== CTTNBP2NL (CTTNBP2 N-terminal like) in Bos taurus [A0A3Q1MCY6] ==

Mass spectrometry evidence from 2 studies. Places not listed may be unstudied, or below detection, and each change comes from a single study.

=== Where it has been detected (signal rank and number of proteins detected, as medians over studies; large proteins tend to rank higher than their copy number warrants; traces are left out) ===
  testis — no. 1900 of 4400 (1 study)
  myoblasts — no. 2100 of 4800 (1 study)

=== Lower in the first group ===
  primary bovine myoblast lines derived from skeletal muscle and expanded in culture; conventional differentiation medium vs undifferentiated myoblasts in myoblast medium: 1.4× (n=2)